## ATP synthase subunit e, mitochondrial (atp5ia) in Danio rerio [A7YY99]

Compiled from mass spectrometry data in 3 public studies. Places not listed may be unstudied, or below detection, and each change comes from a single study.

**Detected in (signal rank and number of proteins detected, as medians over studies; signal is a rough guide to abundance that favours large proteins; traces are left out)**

ventricle | rank 350 of 5000 (1 study)
atrium | rank 680 of 5300 (1 study)
larval trunk | rank 2900 of 5700 (1 study)
embryo | rank 3600 of 7700 (1 study)